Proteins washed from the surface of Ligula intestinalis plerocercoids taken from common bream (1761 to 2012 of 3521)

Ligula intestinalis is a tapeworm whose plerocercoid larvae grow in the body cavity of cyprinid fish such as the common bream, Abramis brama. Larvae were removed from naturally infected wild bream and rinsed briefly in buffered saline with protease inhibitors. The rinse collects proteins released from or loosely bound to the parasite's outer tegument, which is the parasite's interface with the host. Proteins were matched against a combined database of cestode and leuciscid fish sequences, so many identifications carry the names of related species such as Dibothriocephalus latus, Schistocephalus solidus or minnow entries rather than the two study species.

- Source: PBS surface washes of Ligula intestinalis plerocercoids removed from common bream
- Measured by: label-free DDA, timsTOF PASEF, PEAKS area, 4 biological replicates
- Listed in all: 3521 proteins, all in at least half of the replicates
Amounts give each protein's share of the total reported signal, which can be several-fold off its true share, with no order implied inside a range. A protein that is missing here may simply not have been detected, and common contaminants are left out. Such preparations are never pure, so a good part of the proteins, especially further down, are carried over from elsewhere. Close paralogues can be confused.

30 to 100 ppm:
60S ribosomal protein L21 (A0A0F6MV43) from Spirometra erinaceieuropaei; Mitochondrial phosphate carrier protein (A0A0F6MV47) from Spirometra erinaceieuropaei; RRM domain-containing protein (A0A183TDQ2) from Schistocephalus solidus; Pyruvate dehydrogenase E1 component subunit beta (A0A288DLN7) from Rutilus rutilus; Twitchin (A0A5K3EN24) from Mesocestoides corti; Aminotran_1_2 domain-containing protein (A0A5K3F5B1) from Mesocestoides corti; Putative sodium/potassium-transporting ATPase subunit beta-3 (AT1B3) from Schistocephalus solidus; glutathione transferase (B2BP36) from Pimephales promelas; BRO1 domain-containing protein BROX (BROX) from Schistocephalus solidus; Queuosine 5'-phosphate N-glycosylase/hydrolase (CI064) from Schistocephalus solidus; Dynein light intermediate chain (DC1L2) from Schistocephalus solidus; Proteasome subunit alpha type-2 (DILT_LOCUS10083) from Dibothriocephalus latus; UDP-N-acetylglucosamine diphosphorylase (DILT_LOCUS10108) from Dibothriocephalus latus.
Peptidase C1A papain C-terminal domain-containing protein (DILT_LOCUS10791) from Dibothriocephalus latus; Uncharacterized protein (DILT_LOCUS10856) from Dibothriocephalus latus; Protein farnesyltransferase/geranylgeranyltransferase type-1 subunit alpha (DILT_LOCUS10904) from Dibothriocephalus latus; protein disulfide-isomerase (DILT_LOCUS10918) from Dibothriocephalus latus; Uncharacterized protein (DILT_LOCUS10930) from Dibothriocephalus latus; Gelsolin-like domain-containing protein (DILT_LOCUS11185) from Dibothriocephalus latus; EML-like second beta-propeller domain-containing protein (DILT_LOCUS11414) from Dibothriocephalus latus; Alpha-2-macroglobulin domain-containing protein (DILT_LOCUS1150) from Dibothriocephalus latus; Queuosine 5'-phosphate N-glycosylase/hydrolase (DILT_LOCUS12895) from Dibothriocephalus latus; Glycoside hydrolase family 3 N-terminal domain-containing protein (DILT_LOCUS13590) from Dibothriocephalus latus; Proteasome alpha-type subunits domain-containing protein (DILT_LOCUS13731) from Dibothriocephalus latus; Uncharacterized protein (DILT_LOCUS13768) from Dibothriocephalus latus; Spastin/Vps4 C-terminal domain-containing protein (DILT_LOCUS13838) from Dibothriocephalus latus.
ATP synthase A/B type C-terminal domain-containing protein (DILT_LOCUS14055) from Dibothriocephalus latus; Uncharacterized protein (DILT_LOCUS1424) from Dibothriocephalus latus; Alpha-galactosidase (DILT_LOCUS14302) from Dibothriocephalus latus; Lysine--tRNA ligase (DILT_LOCUS15260) from Dibothriocephalus latus; Tropomodulin (DILT_LOCUS1550) from Dibothriocephalus latus; Ribosomal protein L37 (DILT_LOCUS15511) from Dibothriocephalus latus; Tropomyosin (DILT_LOCUS16470) from Dibothriocephalus latus; Phenylalanyl tRNA synthetase beta chain core domain-containing protein (DILT_LOCUS16709) from Dibothriocephalus latus; Uncharacterized protein (DILT_LOCUS17195) from Dibothriocephalus latus; Uncharacterized protein (DILT_LOCUS17372) from Dibothriocephalus latus; RRM domain-containing protein (DILT_LOCUS19136) from Dibothriocephalus latus; SGNH hydrolase-type esterase domain-containing protein (DILT_LOCUS1918) from Dibothriocephalus latus; HTH cro/C1-type domain-containing protein (DILT_LOCUS2082) from Dibothriocephalus latus.
Isopropylmalate dehydrogenase-like domain-containing protein (DILT_LOCUS221) from Dibothriocephalus latus; PPM-type phosphatase domain-containing protein (DILT_LOCUS2696) from Dibothriocephalus latus; Cat eye syndrome critical region protein 5 (DILT_LOCUS2724) from Dibothriocephalus latus; 60S ribosomal protein L32 (DILT_LOCUS3032) from Dibothriocephalus latus; Ig-like domain-containing protein (DILT_LOCUS3324) from Dibothriocephalus latus; Carbonic anhydrase (DILT_LOCUS3990) from Dibothriocephalus latus; Dolichyl-diphosphooligosaccharide--protein glycosyltransferase subunit 2 (DILT_LOCUS4212) from Dibothriocephalus latus; BPTI/Kunitz inhibitor domain-containing protein (DILT_LOCUS4232) from Dibothriocephalus latus; Ig-like domain-containing protein (DILT_LOCUS4282) from Dibothriocephalus latus; Echinoderm microtubule-associated protein-like first beta-propeller domain-containing protein (DILT_LOCUS4460) from Dibothriocephalus latus; Ig-like domain-containing protein (DILT_LOCUS450) from Dibothriocephalus latus; histidine--tRNA ligase (DILT_LOCUS5456) from Dibothriocephalus latus; Peptidase M16 middle/third domain-containing protein (DILT_LOCUS5492) from Dibothriocephalus latus.
Uncharacterized protein (DILT_LOCUS555) from Dibothriocephalus latus; NADP-dependent oxidoreductase domain-containing protein (DILT_LOCUS567) from Dibothriocephalus latus; Tropomyosin (DILT_LOCUS5828) from Dibothriocephalus latus; REM-1 domain-containing protein (DILT_LOCUS6121) from Dibothriocephalus latus; P/Homo B domain-containing protein (DILT_LOCUS6397) from Dibothriocephalus latus; Proteasome endopeptidase complex (DILT_LOCUS6496) from Dibothriocephalus latus; Vacuolar protein-sorting-associated protein 36 (DILT_LOCUS7095) from Dibothriocephalus latus; Uncharacterized protein (DILT_LOCUS7265) from Dibothriocephalus latus; MD-2-related lipid-recognition domain-containing protein (DILT_LOCUS7410) from Dibothriocephalus latus; GDP-mannose 4,6-dehydratase (DILT_LOCUS7660) from Dibothriocephalus latus; Ubiquitin fusion degradation protein UFD1 (DILT_LOCUS7766) from Dibothriocephalus latus; Large ribosomal subunit protein uL29 (DILT_LOCUS8610) from Dibothriocephalus latus; Uncharacterized protein (DILT_LOCUS8807) from Dibothriocephalus latus.
60S ribosomal protein L3 (DILT_LOCUS8811) from Dibothriocephalus latus; tryptophan--tRNA ligase (DILT_LOCUS8964) from Dibothriocephalus latus; Uncharacterized protein (DILT_LOCUS9292) from Dibothriocephalus latus; Uncharacterized protein (DILT_LOCUS9492) from Dibothriocephalus latus; Phosphotransferase (DILT_LOCUS9503) from Dibothriocephalus latus; Beta'-coat protein (DILT_LOCUS9573) from Dibothriocephalus latus; Large ribosomal subunit protein uL10 (DILT_LOCUS996) from Dibothriocephalus latus; 26S proteasome non ATPase regulatory subunit 12 (EgrG_000421800) from Echinococcus granulosus; Myosin regulatory light chain 2 smooth muscle (EGR_00670) from Echinococcus granulosus; proteasome endopeptidase complex (EGR_01826) from Echinococcus granulosus; 40S ribosomal protein S8 (EGR_05228) from Echinococcus granulosus; 40S ribosomal protein S24 (EGR_06821) from Echinococcus granulosus; GMP synthase (glutamine-hydrolyzing) (EGR_08435) from Echinococcus granulosus.
60S ribosomal protein L23a (EGR_09320) from Echinococcus granulosus; Echinoderm microtubule-associated protein-like 1 (EMAL1) from Schistocephalus solidus; 26S proteasome non ATPase regulatory subunit 12 (EmuJ_000421800) from Echinococcus multilocularis; peptidylprolyl isomerase (FKBP2) from Schistocephalus solidus; Glutaredoxin 3 (GLRX3) from Schistocephalus solidus; Four and a half LIM domains protein 2 (HDID_LOCUS1628) from Hymenolepis diminuta; cAMP-dependent protein kinase (HDID_LOCUS2640) from Hymenolepis diminuta; 60S ribosomal protein L31 (HDID_LOCUS3303) from Hymenolepis diminuta; 40S ribosomal protein S8 (HDID_LOCUS8886) from Hymenolepis diminuta; CN hydrolase domain-containing protein (HNAJ_LOCUS4840) from Rodentolepis nana; DUF3883 domain-containing protein (HNAJ_LOCUS8852) from Rodentolepis nana; Phosphotransferase (HXK) from Schistocephalus solidus; Innexin (inx) from Dibothriocephalus latus.
IST1 homolog (IST1) from Schistocephalus solidus; Kelch-like protein 18 (KLH18) from Schistocephalus solidus; AAA domain-containing protein (MCOS_LOCUS2222) from Mesocestoides corti; vesicle-fusing ATPase (MCOS_LOCUS3687) from Mesocestoides corti; LIM zinc-binding domain-containing protein (MCOS_LOCUS5413) from Mesocestoides corti; Twitchin (MCOS_LOCUS6342) from Mesocestoides corti; AAA domain-containing protein (MCOS_LOCUS7011) from Mesocestoides corti; 60S ribosomal protein L27 (MCOS_LOCUS9037) from Mesocestoides corti; Propionyl-CoA carboxylase beta chain, mitochondrial (MCOS_LOCUS9084) from Mesocestoides corti; 40S ribosomal protein S24 (MCOS_LOCUS955) from Mesocestoides corti; Methylthioribose-1-phosphate isomerase (MRI1) from Phoxinus phoxinus; NADH-cytochrome b5 reductase 2 (NB5R2) from Schistocephalus solidus; Nuclear migration protein nudC (NUDC) from Schistocephalus solidus.
PDZ and LIM domain protein 4 (PDLI4) from Schistocephalus solidus; Phosphoglucomutase-2 (PGM2) from Schistocephalus solidus; Pyruvate kinase (PK) from Rutilus rutilus; Protein phosphatase 1A (PPM1A) from Schistocephalus solidus; Adenylosuccinate lyase (PUR8) from Schistocephalus solidus; Cytosolic beta-glucosidase (R3I93_000193) from Phoxinus phoxinus; Phospholipase A-2-activating protein (R3I93_000328) from Phoxinus phoxinus; RNA helicase (R3I93_000748) from Phoxinus phoxinus; Glycylpeptide N-tetradecanoyltransferase (R3I93_001692) from Phoxinus phoxinus; Actin-related protein 2/3 complex subunit (R3I93_001739) from Phoxinus phoxinus; Amine oxidase (R3I93_001825) from Phoxinus phoxinus; Ubiquitin carboxyl-terminal hydrolase 7 (R3I93_001973) from Phoxinus phoxinus; Serine/threonine-protein phosphatase (R3I93_001993) from Phoxinus phoxinus.
Calponin (R3I93_002265) from Phoxinus phoxinus; PH domain-containing protein (R3I93_003025) from Phoxinus phoxinus; Coatomer subunit delta (R3I93_003061) from Phoxinus phoxinus; Serine/threonine-protein phosphatase (R3I93_003106) from Phoxinus phoxinus; Serine/threonine-protein phosphatase 2A activator (R3I93_003126) from Phoxinus phoxinus; MOB kinase activator 1B (R3I93_003333) from Phoxinus phoxinus; Dipeptidyl peptidase 1 (R3I93_003900) from Phoxinus phoxinus; LIM zinc-binding domain-containing protein (R3I93_004934) from Phoxinus phoxinus; Inosine/uridine-preferring nucleoside hydrolase domain-containing protein (R3I93_004942) from Phoxinus phoxinus; Uridine 5'-monophosphate synthase (R3I93_005002) from Phoxinus phoxinus; Malic enzyme (R3I93_005309) from Phoxinus phoxinus; carbonyl reductase (NADPH) (R3I93_005847) from Phoxinus phoxinus; IF rod domain-containing protein (R3I93_006081) from Phoxinus phoxinus.
Annexin (R3I93_006241) from Phoxinus phoxinus; Trifunctional purine biosynthetic protein adenosine-3 (R3I93_006549) from Phoxinus phoxinus; Annexin (R3I93_006931) from Phoxinus phoxinus; Large ribosomal subunit protein uL18 C-terminal eukaryotes domain-containing protein (R3I93_006978) from Phoxinus phoxinus; Protein phosphatase 1 regulatory subunit 7 (R3I93_007011) from Phoxinus phoxinus; Protein Niban (R3I93_007061) from Phoxinus phoxinus; Elongin-C (R3I93_007242) from Phoxinus phoxinus; Macrophage mannose receptor 1-like (R3I93_007273) from Phoxinus phoxinus; Protein arginine N-methyltransferase 5 (R3I93_007473) from Phoxinus phoxinus; MHD domain-containing protein (R3I93_007729) from Phoxinus phoxinus; Ubiquitin-ribosomal protein eL40 fusion protein (R3I93_007740) from Phoxinus phoxinus; Long-chain specific acyl-CoA dehydrogenase, mitochondrial (R3I93_008415) from Phoxinus phoxinus; Small nuclear ribonucleoprotein Sm D2 (R3I93_008433) from Phoxinus phoxinus.
C-type lectin domain-containing protein (R3I93_008617) from Phoxinus phoxinus; EF-hand domain-containing protein (R3I93_008969) from Phoxinus phoxinus; Protein kinase domain-containing protein (R3I93_009163) from Phoxinus phoxinus; Fucolectin tachylectin-4 pentraxin-1 domain-containing protein (R3I93_009362) from Phoxinus phoxinus; alpha-1,2-Mannosidase (R3I93_009511) from Phoxinus phoxinus; Protein transport protein SEC23 (R3I93_009699) from Phoxinus phoxinus; Myosin heavy chain 10 (R3I93_009723) from Phoxinus phoxinus; Growth factor receptor-bound protein 2 (R3I93_009993) from Phoxinus phoxinus; Alanine--glyoxylate aminotransferase (R3I93_010035) from Phoxinus phoxinus; RRM domain-containing protein (R3I93_010200) from Phoxinus phoxinus; ATP-dependent 6-phosphofructokinase (R3I93_010224) from Phoxinus phoxinus; Putative protein-lysine deacylase ABHD14B (R3I93_010471) from Phoxinus phoxinus; Myosin-binding protein H (R3I93_010492) from Phoxinus phoxinus.
RNA helicase (R3I93_010559) from Phoxinus phoxinus; Serine/threonine-protein phosphatase (R3I93_011061) from Phoxinus phoxinus; maleylacetoacetate isomerase (R3I93_011282) from Phoxinus phoxinus; RRM domain-containing protein (R3I93_011950) from Phoxinus phoxinus; 5'-3' exoribonuclease (R3I93_012230) from Phoxinus phoxinus; V-type proton ATPase subunit D (R3I93_012254) from Phoxinus phoxinus; Vitellogenin domain-containing protein (R3I93_012299) from Phoxinus phoxinus; PPM-type phosphatase domain-containing protein (R3I93_012685) from Phoxinus phoxinus; Angiotensinogen (R3I93_012852) from Phoxinus phoxinus; Gamma-synuclein (R3I93_012886) from Phoxinus phoxinus; N-acetylneuraminate lyase (R3I93_013551) from Phoxinus phoxinus; Microtubule-associated protein RP/EB family member 1 (R3I93_013639) from Phoxinus phoxinus; Fibrillar collagen NC1 domain-containing protein (R3I93_014354) from Phoxinus phoxinus.
Tubulin-specific chaperone A (R3I93_014364) from Phoxinus phoxinus; Uncharacterized protein (R3I93_014749) from Phoxinus phoxinus; ADF-H domain-containing protein (R3I93_014925) from Phoxinus phoxinus; Macro domain-containing protein (R3I93_015059) from Phoxinus phoxinus; Proteasome subunit beta (R3I93_016508) from Phoxinus phoxinus; phosphopyruvate hydratase (R3I93_016546) from Phoxinus phoxinus; Pyruvate dehydrogenase E1 component subunit beta (R3I93_016988) from Phoxinus phoxinus; W2 domain-containing protein (R3I93_017072) from Phoxinus phoxinus; RRM domain-containing protein (R3I93_017169) from Phoxinus phoxinus; Sushi domain-containing protein (R3I93_017258) from Phoxinus phoxinus; 60S ribosomal protein L32 (R3I93_017380) from Phoxinus phoxinus; Interferon-induced protein 44-like (R3I93_017447) from Phoxinus phoxinus; mannose-1-phosphate guanylyltransferase (R3I93_017486) from Phoxinus phoxinus.
Uncharacterized protein (R3I93_017591) from Phoxinus phoxinus; Threonyl/alanyl tRNA synthetase SAD domain-containing protein (R3I93_017671) from Phoxinus phoxinus; ACTA protein (R3I93_017825) from Phoxinus phoxinus; Phospholysine phosphohistidine inorganic pyrophosphate phosphatase (R3I93_018324) from Phoxinus phoxinus; Tumor protein D52-like 2 (R3I93_018605) from Phoxinus phoxinus; Phosphoacetylglucosamine mutase (R3I93_019473) from Phoxinus phoxinus; Protein kinase C-binding protein NELL2-like (R3I93_019582) from Phoxinus phoxinus; Serine/threonine-protein phosphatase 6 regulatory subunit 2 (R3I93_019703) from Phoxinus phoxinus; D-serine dehydratase-like domain-containing protein (R3I93_020246) from Phoxinus phoxinus; Peptidase M1 leukotriene A4 hydrolase/aminopeptidase C-terminal domain-containing protein (R3I93_020380) from Phoxinus phoxinus; IF rod domain-containing protein (R3I93_020694) from Phoxinus phoxinus; Dolichyl-diphosphooligosaccharide--protein glycosyltransferase subunit STT3A (R3I93_021024) from Phoxinus phoxinus; Achaete scute target 1 (R3I93_021206) from Phoxinus phoxinus.
Coagulation factor IX (R3I93_021224) from Phoxinus phoxinus; Protein transport protein Sec31A (R3I93_021547) from Phoxinus phoxinus; Receptor expression-enhancing protein (R3I93_021569) from Phoxinus phoxinus; Translocon-associated protein subunit alpha (R3I93_021615) from Phoxinus phoxinus; RRM domain-containing protein (R3I93_022090) from Phoxinus phoxinus; Polymerase I and transcript release factor (R3I93_022182) from Phoxinus phoxinus; Pyruvate kinase (R3I93_022467) from Phoxinus phoxinus; Tyrosine-protein kinase (R3I93_022509) from Phoxinus phoxinus; Intestinal mucin-like protein (R3I93_022746) from Phoxinus phoxinus; Cytosolic fatty-acid binding proteins domain-containing protein (R3I93_022793) from Phoxinus phoxinus; Secretory carrier-associated membrane protein (R3I93_022883) from Phoxinus phoxinus; Large ribosomal subunit protein uL29 (RL35) from Schistocephalus solidus; 60S ribosomal protein L5 (RL5) from Schistocephalus solidus.
Succinate dehydrogenase [ubiquinone] iron-sulfur subunit, mitochondrial (SDHB) from Schistocephalus solidus; Phosphatase 2a inhibitor (SETTAF) from Mesocestoides corti; Endophilin-B1 (SHLB1) from Schistocephalus solidus; Spermidine synthase (SPEE) from Schistocephalus solidus; Ubiquitin carboxyl-terminal hydrolase (SSLN_LOCUS10137) from Schistocephalus solidus; Succinate dehydrogenase [ubiquinone] iron-sulfur subunit, mitochondrial (SSLN_LOCUS10254) from Schistocephalus solidus; NEDD8-activating enzyme E1 catalytic subunit (SSLN_LOCUS11161) from Schistocephalus solidus; Tropomodulin (SSLN_LOCUS11440) from Schistocephalus solidus; Ras-related protein Rab-5B (SSLN_LOCUS12932) from Schistocephalus solidus; RRM domain-containing protein (SSLN_LOCUS14600) from Schistocephalus solidus; HECT-type E3 ubiquitin transferase (SSLN_LOCUS15136) from Schistocephalus solidus; PUA domain-containing protein (SSLN_LOCUS15319) from Schistocephalus solidus; Acidic leucine-rich nuclear phosphoprotein 32 family member A (SSLN_LOCUS16356) from Schistocephalus solidus.
Phosphatidylinositol transfer protein (SSLN_LOCUS16908) from Schistocephalus solidus; DUF349 domain-containing protein (SSLN_LOCUS17004) from Schistocephalus solidus; Charged multivesicular body protein 1b (SSLN_LOCUS1843) from Schistocephalus solidus; MPN domain-containing protein (SSLN_LOCUS18483) from Schistocephalus solidus; Glucose-regulated protein (SSLN_LOCUS18537) from Schistocephalus solidus; 26S proteasome non-ATPase regulatory subunit 6 (SSLN_LOCUS18543) from Schistocephalus solidus; Methyltransf_25 domain-containing protein (SSLN_LOCUS19074) from Schistocephalus solidus; HELP domain-containing protein (SSLN_LOCUS2156) from Schistocephalus solidus; Immunoglobulin I-set domain protein (SSLN_LOCUS4458) from Schistocephalus solidus; Proteasome subunit beta type-1 (SSLN_LOCUS4883) from Schistocephalus solidus; serine--tRNA ligase (SSLN_LOCUS4993) from Schistocephalus solidus; cAMP-dependent protein kinase (SSLN_LOCUS5672) from Schistocephalus solidus; Ras-like GTP-binding protein Rho1 (SSLN_LOCUS572) from Schistocephalus solidus.
PPM-type phosphatase domain-containing protein (SSLN_LOCUS6151) from Schistocephalus solidus; Aldose reductase (SSLN_LOCUS6533) from Schistocephalus solidus; Titin (SSLN_LOCUS8282) from Schistocephalus solidus; Queuosine 5'-phosphate N-glycosylase/hydrolase (SSLN_LOCUS8908) from Schistocephalus solidus; DUF5734 domain-containing protein (SSLN_LOCUS9014) from Schistocephalus solidus; UBX domain-containing protein (SSLN_LOCUS9581) from Schistocephalus solidus; Titin (TITIN) from Schistocephalus solidus; K Homology domain-containing protein (TR105502) from Schistocephalus solidus; RRM domain-containing protein (TR114613) from Schistocephalus solidus; MI domain-containing protein (TR116272) from Schistocephalus solidus; PCI domain-containing protein (TR135950) from Schistocephalus solidus; FAS1 domain-containing protein (TR136313) from Schistocephalus solidus; Cat eye syndrome critical region protein 5 (TR138122) from Schistocephalus solidus.
HECT-type E3 ubiquitin transferase (TR146210) from Schistocephalus solidus; Uncharacterized protein (TR89802) from Schistocephalus solidus; ADP/ATP translocase (TTAC_LOCUS1027) from Hydatigena taeniaeformis; UDP-N-acetylglucosamine diphosphorylase (UAP1) from Schistocephalus solidus; UTP--glucose-1-phosphate uridylyltransferase (WMSIL1_LOCUS6021) from Hymenolepis diminuta.